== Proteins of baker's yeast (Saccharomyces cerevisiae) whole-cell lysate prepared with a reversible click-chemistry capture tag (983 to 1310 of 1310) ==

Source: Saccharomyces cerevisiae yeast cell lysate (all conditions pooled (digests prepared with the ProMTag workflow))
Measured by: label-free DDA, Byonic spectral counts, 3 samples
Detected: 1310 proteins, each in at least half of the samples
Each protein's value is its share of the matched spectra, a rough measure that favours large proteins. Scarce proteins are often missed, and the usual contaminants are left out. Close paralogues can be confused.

gene	abundance (ppm)	detected_in
PUP3	90	3/3
MRPL35	90	2/3
EFR3	90	3/3
GCN1	90	2/3
MRPL11	90	3/3
VMA7	90	3/3
NUM1	90	3/3
BGL2	90	3/3
MCA1	90	3/3
DOG2	90	3/3
RRP15	90	3/3
YML6	90	3/3
NPA3	90	3/3
CSR1	90	3/3
FMP41	89	3/3
ENT2	89	3/3
WHI2	89	3/3
ERG9	89	3/3
COX17	89	3/3
TOM20	89	3/3
YJR096W	89	3/3
SKI2	89	2/3
POB3	89	3/3
RBG2	89	3/3
MRPS35	88	2/3
PWP1	82	2/3
SOL2	81	3/3
IRC22	81	3/3
ERG2	80	2/3
PRC1	80	2/3
GTT1	80	3/3
LSM4	80	3/3
RPL21B	80	3/3
ARE2	80	3/3
ATP19	80	3/3
GRX8	79	3/3
KRE9	79	3/3
OST1	79	3/3
CHZ1	79	3/3
MSS116	79	3/3
EAP1	79	3/3
ARC18	79	3/3
TOM22	79	3/3
EDC3	79	3/3
MAS1	79	3/3
PUP1	79	3/3
HIS6	79	3/3
HEM3	79	3/3
CTT1	79	3/3
SLA1	79	3/3
RET3	79	3/3
POM33	79	3/3
GIM5	79	3/3
KRE6	79	3/3
ERV29	79	3/3
PYC1	79	3/3
CRP1	79	3/3
COX15	79	3/3
GCD2	79	3/3
RPA34	79	3/3
SNF4	79	3/3
YPR148C	79	3/3
YPR172W	79	3/3
GRX3	78	3/3
TIF6	78	3/3
YPK1	78	3/3
RSC6	78	3/3
OSH7	78	3/3
TOS1	78	3/3
TIM11	78	3/3
MCK1	78	3/3
MNN9	78	3/3
RPF2	78	3/3
IRC24	78	3/3
DOT5	78	3/3
ERP1	78	3/3
YLR126C	78	3/3
COQ1	78	3/3
MGM101	78	3/3
MRPL40	78	3/3
APD1	78	3/3
SPA2	78	3/3
GCV1	78	3/3
DUT1	77	2/3
SUN4	77	2/3
MIC19	77	2/3
DOA1	77	2/3
RSC2	77	2/3
MPM1	77	2/3
DNM1	77	2/3
MAP2	69	2/3
NIP7	69	3/3
UTR2	69	2/3
MYO5	69	2/3
ERG26	69	2/3
CNS1	69	2/3
ELO3	69	2/3
GIM3	68	3/3
CBF1	68	3/3
RSM7	68	3/3
CTR1	68	3/3
DFM1	68	3/3
CDC28	68	3/3
NOP53	68	3/3
RBG1	68	2/3
TY1B-MR1	68	2/3
ODC2	68	3/3
SHS1	68	3/3
CDC42	68	3/3
ABP140	68	3/3
TRM112	68	3/3
NOP14	68	3/3
KAP95	68	3/3
YMR027W	68	3/3
ATP20	68	3/3
RPN3	68	3/3
XPT1	68	3/3
RPB5	68	3/3
LSM6	68	3/3
UBC9	68	3/3
RPC53	68	3/3
SEG1	68	3/3
RFC1	67	3/3
YOR020W-A	67	3/3
PST1	67	3/3
GCN20	67	3/3
SLA2	67	3/3
RDI1	67	3/3
ERV46	67	3/3
RSM28	67	3/3
HXT4	67	3/3
RRS1	67	3/3
RFC2	67	3/3
MRPL8	66	3/3
TY1B-ER1	66	2/3
YCR087C-A	66	2/3
MRP1	66	2/3
TMA20	66	2/3
KRR1	66	2/3
SPT6	66	2/3
PUF4	66	2/3
NOP4	66	2/3
TMA17	66	2/3
KTR1	66	2/3
MSS51	66	2/3
BNA3	66	2/3
RTF1	58	2/3
MNN5	58	2/3
NUP53	57	3/3
YIR035C	57	3/3
ARC15	57	3/3
PAM16	57	3/3
ELG1	57	2/3
ERP2	57	2/3
YKL071W	57	2/3
SVF1	57	2/3
TSR1	57	2/3
NOC2	57	2/3
YOL098C	57	2/3
QCR8	57	3/3
PIN3	57	3/3
UTP15	57	3/3
YLR225C	57	3/3
YRO2	57	3/3
STE20	57	3/3
ETT1	57	3/3
AIM46	57	3/3
YOR131C	57	3/3
RPB4	56	3/3
GAS3	56	3/3
RPB9	56	3/3
RGI1	56	3/3
NMT1	56	3/3
BRX1	56	3/3
APL2	56	3/3
GTT2	56	3/3
YCR090C	56	3/3
RLP24	56	3/3
EDC1	56	2/3
UTP7	56	2/3
EMC1	56	2/3
LCB2	56	2/3
HIS5	56	2/3
GSH2	56	2/3
RLP7	56	2/3
SKI3	56	3/3
AIM24	56	3/3
CBP6	56	3/3
YCK1	56	3/3
VRP1	56	3/3
SEC28	56	3/3
GBP2	56	3/3
SDH5	56	3/3
UBC13	56	3/3
CDC73	56	3/3
CAP2	56	3/3
HEM1	56	3/3
DDI1	56	3/3
MRPS18	56	3/3
SDS22	56	3/3
LAP2	55	2/3
APE4	55	2/3
DID2	55	2/3
TCB1	55	2/3
ASM4	55	2/3
MRP4	55	2/3
HEK2	55	2/3
ECM1	55	2/3
YET3	55	2/3
YTM1	55	2/3
REP2	55	2/3
SIT4	55	2/3
YRB2	55	2/3
DBP9	47	2/3
ESF1	47	2/3
TRM8	47	2/3
BIO2	47	2/3
CTR9	46	2/3
BNI5	46	2/3
URE2	46	2/3
MAK11	46	2/3
NSA1	46	2/3
PHO13	46	2/3
TIM8	46	2/3
TOM1	46	2/3
HBS1	46	2/3
CDC11	46	2/3
RRP17	46	2/3
VMA3	46	3/3
TAF10	46	3/3
RPA12	46	3/3
NUP57	46	3/3
MAK16	46	3/3
SEC66	46	3/3
SUA7	46	3/3
NPL6	46	3/3
PBS2	46	3/3
SPT15	45	2/3
SCJ1	45	2/3
TOM5	45	2/3
MRPL1	45	2/3
YBT1	45	2/3
DRS1	45	2/3
PAL1	45	2/3
VMA6	45	2/3
ATP11	45	2/3
PPA2	45	2/3
MRPL19	45	2/3
LEO1	45	3/3
ENT1	45	3/3
SNF1	45	3/3
CPR7	45	3/3
RPP1B	45	3/3
OM14	45	3/3
PCM1	45	3/3
CAR1	45	3/3
ALT1	45	3/3
ATP17	45	3/3
STE24	45	3/3
EFM5	45	3/3
CDC14	45	3/3
MRP20	45	3/3
NBA1	45	3/3
YBL028C	45	3/3
SFH5	45	3/3
YUH1	45	3/3
RFA1	44	2/3
CKA2	44	2/3
EXG1	44	2/3
YOR283W	44	2/3
NUC1	44	2/3
HMG1	44	2/3
ADE8	44	2/3
BFR2	44	2/3
HEM13	44	2/3
GLE2	44	2/3
AIM29	44	2/3
DCP1	44	2/3
DIS3	44	2/3
TDA3	44	2/3
SMB1	44	2/3
TY1B-JR1	44	2/3
KTR3	35	2/3
RRP3	35	2/3
RCF2	34	2/3
MRPS12	34	2/3
BNA5	34	2/3
IGO2	34	2/3
TY2A-LR1	34	2/3
SEC72	34	2/3
RRP36	34	2/3
ERG25	34	2/3
RTG2	34	2/3
VID27	34	2/3
SHE10	34	2/3
RSC3	34	2/3
AIM18	34	2/3
RFC3	34	2/3
TRP4	34	2/3
RSM26	34	2/3
GET4	34	2/3
RAP1	34	2/3
QNS1	34	2/3
MAM3	34	2/3
HOG1	34	2/3
SRP101	34	2/3
ZIM17	34	2/3
PET123	33	2/3
URH1	33	2/3
HRB1	33	2/3
PRO1	33	2/3
SGT1	33	2/3
GCD7	33	2/3
TAF5	33	2/3
OST3	33	2/3
ASF1	33	2/3
SEC12	33	2/3
MHT1	33	2/3
TSR4	33	2/3
LTV1	33	2/3
BOL2	33	2/3
DCP2	33	2/3
SCM4	33	2/3
SLF1	33	2/3
ABF1	33	2/3
AOS1	33	2/3
VBA4	33	2/3
SFB3	33	2/3